## TRMT5 (tRNA (guanine(37)-N1)-methyltransferase) in Chlorocebus sabaeus

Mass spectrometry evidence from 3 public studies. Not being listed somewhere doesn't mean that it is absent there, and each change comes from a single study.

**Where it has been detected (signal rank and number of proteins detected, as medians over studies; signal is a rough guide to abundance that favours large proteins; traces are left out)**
- COS-7 cells | rank 2800 of 7900 (1 study)
- Vero E6 cells | rank 2400 of 5100 (2 studies, 1900 to 2800)
- Vero E6 cells (Chlorocebus sabaeus with Severe acute respiratory syndrome coronavirus 2) | rank 2600 of 5200 (2 studies)